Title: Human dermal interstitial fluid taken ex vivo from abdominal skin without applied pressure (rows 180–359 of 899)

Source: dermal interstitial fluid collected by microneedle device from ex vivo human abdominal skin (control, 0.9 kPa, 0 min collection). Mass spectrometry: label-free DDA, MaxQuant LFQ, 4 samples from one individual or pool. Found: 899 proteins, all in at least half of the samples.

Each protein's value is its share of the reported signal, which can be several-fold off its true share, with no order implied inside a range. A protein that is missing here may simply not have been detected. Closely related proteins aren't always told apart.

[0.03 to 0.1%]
- ACO1, Cytoplasmic aconitate hydratase
- ACTC1/ACTG2/ACTA2/…, Actin, alpha cardiac muscle 1
- ACTN4, Alpha-actinin-4
- ALDH2, Aldehyde dehydrogenase, mitochondrial
- ALDH3A1, Aldehyde dehydrogenase, dimeric NADP-preferring
- ANP32A, Acidic leucine-rich nuclear phosphoprotein 32 family member A
- APRT, Adenine phosphoribosyltransferase
- ATP5F1B, ATP synthase F(1) complex subunit beta, mitochondrial
- BANF1, Barrier-to-autointegration factor
- BLVRB, Flavin reductase (NADPH)
- C9, Complement component C9
- CALML5, Calmodulin-like protein 5
- CAP1, Adenylyl cyclase-associated protein 1
- CFD, Complement factor D
- CLEC3B, Tetranectin
- CNDP2, Cytosolic non-specific dipeptidase
- CRIP1, Cysteine-rich protein 1
- CRIP2, Cysteine-rich protein 2
- CSTA, Cystatin-A
- EIF4H, Eukaryotic translation initiation factor 4H
- EIF5A/EIF5AL1, Eukaryotic translation initiation factor 5A-1
- ENO2, Gamma-enolase
- ESD, S-formylglutathione hydrolase
- F2, Prothrombin
- FKBP1A/FKBP1C, Peptidyl-prolyl cis-trans isomerase FKBP1A
- GLOD4, Glyoxalase domain-containing protein 4
- GOT2, Aspartate aminotransferase, mitochondrial
- GRHPR, Glyoxylate reductase/hydroxypyruvate reductase
- GSTM1, Glutathione S-transferase Mu 1
- HADH, Hydroxyacyl-coenzyme A dehydrogenase, mitochondrial
- HBD, Hemoglobin subunit delta
- HEBP1, Heme-binding protein 1
- HEBP2, Heme-binding protein 2
- HNRNPA2B1, Heterogeneous nuclear ribonucleoproteins A2/B1
- HSP90AB1, Heat shock protein HSP 90-beta
- HSPA8, Heat shock cognate 71 kDa protein
- IGHV3-43D/IGHV3-9, Immunoglobulin heavy variable 3-43D
- IGKV4-1, Immunoglobulin kappa variable 4-1
- LDHB, L-lactate dehydrogenase B chain
- LGALS3BP, Galectin-3-binding protein
- MT1M/MT1X/MT1E/…, Metallothionein-1M
- PCOLCE, Procollagen C-endopeptidase enhancer 1
- PGLS, 6-phosphogluconolactonase
- PLS3, Plastin-3
- PSAP, Prosaposin
- PSMA7/PSMA8, Proteasome subunit alpha type-7
- RBM3, RNA-binding protein 3
- S100A4, Protein S100-A4
- SET/SETSIP, Protein SET
- TXNDC17, Thioredoxin domain-containing protein 17
- UBA1, Ubiquitin-like modifier-activating enzyme 1
- VCL, Vinculin
- WDR1, WD repeat-containing protein 1
- YWHAG, 14-3-3 protein gamma

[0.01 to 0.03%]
- ACTR3, Actin-related protein 3
- AFM, Afamin
- AKR1C1, Aldo-keto reductase family 1 member C1
- ANXA2/ANXA2P2, Annexin A2
- APOA4, Apolipoprotein A-IV
- APOB, Apolipoprotein B-100
- APOC3, Apolipoprotein C-III
- APOD, Apolipoprotein D
- APOE, Apolipoprotein E
- BASP1, Brain acid soluble protein 1
- BDH2, Dehydrogenase/reductase SDR family member 6
- BGN, Biglycan
- BLMH, Bleomycin hydrolase
- C4B, Complement C4-B
- CALD1, Caldesmon
- CBX3, Chromobox protein homolog 3
- CD44, CD44 antigen
- CFH, Complement factor H
- CHD9, Chromodomain-helicase-DNA-binding protein 9
- CIRBP, Cold-inducible RNA-binding protein
- CMPK1, UMP-CMP kinase
- COL3A1, Collagen alpha-1(III) chain
- CORO1A, Coronin-1A
- CPA3, Mast cell carboxypeptidase A
- CPPED1, Serine/threonine-protein phosphatase CPPED1
- CSRP1, Cysteine and glycine-rich protein 1
- CTSA, Lysosomal protective protein
- CTSC, Dipeptidyl peptidase 1
- DDT/DDTL, D-dopachrome decarboxylase
- DPP7, Dipeptidyl peptidase 2
- DPYSL3, Dihydropyrimidinase-related protein 3
- DSTN, Destrin
- ECH1, Delta(3,5)-Delta(2,4)-dienoyl-CoA isomerase, mitochondrial
- ECM1, Extracellular matrix protein 1
- EEF2, Elongation factor 2
- EZR, Ezrin
- FABP1, Fatty acid-binding protein, liver
- FABP7, Fatty acid-binding protein, brain
- FH, Fumarate hydratase, mitochondrial
- FHL1, Four and a half LIM domains protein 1
- FTH1, Ferritin heavy chain
- FTL, Ferritin light chain
- GALM, Galactose mutarotase
- GATD3, Glutamine amidotransferase-like class 1 domain-containing protein 3, mitochondrial
- GDI2, Rab GDP dissociation inhibitor beta
- GFUS, GDP-L-fucose synthase
- GPD1, Glycerol-3-phosphate dehydrogenase [NAD(+)], cytoplasmic
- GSTM3, Glutathione S-transferase Mu 3
- GSTO1, Glutathione S-transferase omega-1
- HEXA, Beta-hexosaminidase subunit alpha
- HEXB, Beta-hexosaminidase subunit beta
- HINT1, Adenosine 5'-monophosphoramidase HINT1
- HINT2, Adenosine 5'-monophosphoramidase HINT2
- HMGB1/HMGB1P1, High mobility group protein B1
- HNRNPA1/HNRNPA1L3/HNRNPA1L2, Heterogeneous nuclear ribonucleoprotein A1
- HNRNPD, Heterogeneous nuclear ribonucleoprotein D0
- HNRNPK, Heterogeneous nuclear ribonucleoprotein K
- HRNR, Hornerin
- HSP90AA1, Heat shock protein HSP 90-alpha
- HSP90B1, Endoplasmin
- HSPA5, Endoplasmic reticulum chaperone BiP
- IDH1, Isocitrate dehydrogenase [NADP] cytoplasmic
- IGHV3-64D, Immunoglobulin heavy variable 3-64D
- IGHV3-73, Immunoglobulin heavy variable 3-73
- IGHV5-51/IGHV5-10-1, Immunoglobulin heavy variable 5-51
- IGHV6-1, Immunoglobulin heavy variable 6-1
- IGKV1-27/IGKV1-8/IGKV1-9, Immunoglobulin kappa variable 1-27
- IL18, Interleukin-18
- IMPA2, Inositol monophosphatase 2
- IQGAP1, Ras GTPase-activating-like protein IQGAP1
- JCHAIN, Immunoglobulin J chain
- LASP1, LIM and SH3 domain protein 1
- LGALS1, Galectin-1
- LGALS3, Galectin-3
- LTA4H, Leukotriene A-4 hydrolase
- MAP4, Microtubule-associated protein 4
- MTAP, S-methyl-5'-thioadenosine phosphorylase
- MTPN, Myotrophin
- MYL6, Myosin light polypeptide 6
- NAMPT, Nicotinamide phosphoribosyltransferase
- NAXE, NAD(P)H-hydrate epimerase
- NCL, Nucleolin
- NDRG2, Protein NDRG2
- NEDD8, Ubiquitin-like protein NEDD8
- NIT2, Omega-amidase NIT2
- NPEPPS, Puromycin-sensitive aminopeptidase
- NQO2, Ribosyldihydronicotinamide dehydrogenase [quinone]
- NUTF2, Nuclear transport factor 2
- OGN, Mimecan
- OTUB1, Ubiquitin thioesterase OTUB1
- PAFAH1B2, Platelet-activating factor acetylhydrolase IB subunit alpha2
- PDLIM1, PDZ and LIM domain protein 1
- PDXK, Pyridoxal kinase
- PGLYRP2, N-acetylmuramoyl-L-alanine amidase
- PGM1, Phosphoglucomutase-1
- PGM2, Phosphopentomutase
- PLG, Plasminogen
- PLIN1, Perilipin-1
- POLQ, DNA polymerase theta
- PRKCSH, Glucosidase 2 subunit beta
- PSAT1, Phosphoserine aminotransferase
- PSMA5, Proteasome subunit alpha type-5
- PSME1, Proteasome activator complex subunit 1
- PTGDS, Prostaglandin-H2 D-isomerase
- RAD23B, UV excision repair protein RAD23 homolog B
- RAN, GTP-binding nuclear protein Ran
- RNPEP, Aminopeptidase B
- SBSN, Suprabasin
- SERPINA6, Corticosteroid-binding globulin
- SERPINA7, Thyroxine-binding globulin
- SERPINB1, Leukocyte elastase inhibitor
- SERPINF2, Alpha-2-antiplasmin
- ST13P4/ST13/ST13P5, Putative protein FAM10A4
- TBCA, Tubulin-specific chaperone A
- TGFBI, Transforming growth factor-beta-induced protein ig-h3
- TPM1, Tropomyosin alpha-1 chain
- TPM3, Tropomyosin alpha-3 chain
- TPPP3, Tubulin polymerization-promoting protein family member 3
- TSTD1, Thiosulfate:glutathione sulfurtransferase
- TXNL1, Thioredoxin-like protein 1
- UBE2L3/UBE2L5, Ubiquitin-conjugating enzyme E2 L3
- UBE2N, Ubiquitin-conjugating enzyme E2 N
- UFM1, Ubiquitin-fold modifier 1
- VAT1, Synaptic vesicle membrane protein VAT-1 homolog
- VTN, Vitronectin
- YWHAQ, 14-3-3 protein theta